# DPF1 Zinc finger protein neuro-d4, Homo sapiens

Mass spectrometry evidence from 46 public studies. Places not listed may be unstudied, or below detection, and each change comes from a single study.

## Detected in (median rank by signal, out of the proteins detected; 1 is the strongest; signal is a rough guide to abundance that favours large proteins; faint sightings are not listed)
* anus | #430 of 2600 (1 study)
* blastocyst | #950 of 5800 (1 study)
* iPSC-derived dopaminergic neurons | #2600 of 8800 (1 study)
* ovarian carcinoma | #2100 of 4400 (1 study)
* iPSC-derived neural cells | #3500 of 8300 (1 study)
* HAP1 cells | #4200 of 8300 (2 studies, 3500 to 4900)
* neurons | #3600 of 5800 (1 study)
* induced neurons | #4400 of 7800 (2 studies, 3200 to 5600)
* Flp-In T-REx 293 cells | #4700 of 8300 (1 study)
* cortical organoids | #4000 of 6100 (1 study)
* HEK293 cells | #4800 of 8200 (6 studies, 3800 to 7200)
* SH-SY5Y cells | #5100 of 8200 (2 studies, 4600 to 5600)
* HEK293 Flp-In cells | #5300 of 8400 (1 study)

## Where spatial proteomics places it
* nucleus | NCI-H2009 cells, HEK293 cells, iNeurons
* nucleosol | HCC827 cells, MCF7 cells

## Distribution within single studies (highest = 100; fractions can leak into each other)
* MDA-MB-157 cells 100, HCC1143 cells 62, BT-20 cells 52, MCF7 cells 38, down to CAL-51 cells 23
* MDA-MB-453 cells 100, BT-549 cells 95, HCC1599 cells 62, HCC1937 cells 60, down to SUM185PE cells 40
* PEER cells 100, BE-13 cells 81, A3 cells 58, REH cells 58, down to Kasumi-10 cells 12

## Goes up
* cortical organoids (IDMA medium) vs undifferentiated iPSCs [10-week cortical organoids differentiated from human induced pluripotent stem cells vs human induced pluripotent stem cells (UCLiOO017-A-1 line)]: quantified only in IDMA organoid (n=3)
* cortical organoids (BrainPhys medium) vs undifferentiated iPSCs [10-week cortical organoids differentiated from human induced pluripotent stem cells vs human induced pluripotent stem cells (UCLiOO017-A-1 line)]: quantified only in BrainPhys organoid (n=3)
* 14 days of differentiation (PBS) vs undifferentiated [human neural stem cells differentiated in culture for 14 days vs human neural stem cells in culture]: 2.5-fold (n=3)
* MLN4924 vs DMSO in complete medium [human HEK293T cells]: 1.5-fold (n=4)
* day 7 of neuronal induction vs undifferentiated iPSCs [human iPSC-derived cells carrying doxycycline-inducible NGN2, cultured feeder-free]: 2.1-fold (n=3)
* day 14 of neuronal induction vs undifferentiated iPSCs [human iPSC-derived cells carrying doxycycline-inducible NGN2, cultured feeder-free]: 2.8-fold (n=3)
* day 7 of neuronal differentiation vs undifferentiated iPSCs [human KOLF2.1J iPSCs differentiated into neurons in culture]: 2.4-fold (n=5)
* day 10 of neuronal differentiation vs undifferentiated iPSCs [human KOLF2.1J iPSCs differentiated into neurons in culture]: 2.9-fold (n=5)
* day 14 of neuronal differentiation vs undifferentiated iPSCs [human KOLF2.1J iPSCs differentiated into neurons in culture]: 3.6-fold (n=5)
* day 21 of neuronal differentiation vs undifferentiated iPSCs [human KOLF2.1J iPSCs differentiated into neurons in culture]: 3.9-fold (n=5)
* day 28 of neuronal differentiation vs undifferentiated iPSCs [human KOLF2.1J iPSCs differentiated into neurons in culture]: 5.9-fold (n=5)
* squamous cell carcinoma vs adenocarcinoma [early-stage non-small cell lung cancer tumours]: 2.4-fold (n=32)
* large cell carcinoma vs adenocarcinoma [early-stage non-small cell lung cancer tumours]: 1.8-fold (n=22)
* large cell neuroendocrine carcinoma vs adenocarcinoma [early-stage non-small cell lung cancer tumours]: 6.7-fold (n=10)
* 5 uM brequinar (24 h) vs DMSO [human PaTu-8988T pancreatic cancer cells]: 1.4-fold (n=3)
* differentiated vs undifferentiated, wild type [human SH-SY5Y neuroblastoma cells]: 1.9-fold (n=3)

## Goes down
* EBV infection (2 days) vs uninfected [primary B cells isolated from human peripheral blood and cultured]: 1.4-fold (n=3)
* embryoid body differentiation vs undifferentiated stem cells [embryoid bodies differentiated from human HS980 embryonic stem cells vs human HS980 embryonic stem cells]: 1.7-fold (n=3)
* miR-34a vs negative control siRNA [human HEK293T cells]: 1.3-fold (n=5)
* palbociclib (7 days) vs DMSO, in serum-containing medium [human MDA-MB-231 breast cancer cells]: 1.4-fold (n=2)
* palbociclib (7 days) vs DMSO, serum-free medium for the last 24 h [human MDA-MB-231 breast cancer cells]: 1.6-fold (n=3)
* day 120 vs day 40 in hSYN1::dTomato+ neurons [hSYN1::dTomato-positive cells FACS-sorted from telencephalic organoids grown from human H9 dual reporter stem cells]: 1.5-fold (n=3)
* RMC-7977 (168 h) vs DMSO [human PANC-1 pancreatic cancer cells]: 2.6-fold (n=3)
* retinoic acid (7 days) vs vehicle [human SH-SY5Y neuroblastoma cells]: quantified only in vehicle 7 d (n=3)

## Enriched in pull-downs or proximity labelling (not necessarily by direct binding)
* BirA*-GR pull-down vs BirA* alone, both with dexamethasone [BioID streptavidin pull-downs of BirA*-GR from human Flp-In T-REx 293 cells vs streptavidin pull-downs of BirA* control from human Flp-In T-REx 293 cells]: quantified only in GR Dex (n=2)
* BioID-Myc-EYA4 pull-down vs BioID-Myc alone [streptavidin pull-downs of biotinylated proteins from human HEK293T cells expressing BioID-Myc constructs]: 2.5-fold (n=4)
* anti-BAF155 pull-down vs rabbit IgG control [co-immunoprecipitations from nuclear fractions of human NCI-H660 cells]: quantified only in BAF155 H660 (n=3)
* ARID1A antibody pull-down vs IgG control [anti-ARID1A co-immunoprecipitations from human UROtsa urothelial cells]: quantified only in ARID1A IP (n=3)

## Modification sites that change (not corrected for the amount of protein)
* K128 acetylation (Q92782): MS-275 (3 µM, 24 h) vs untreated [human HAP1 cells]: 1.5-fold lower (n=3)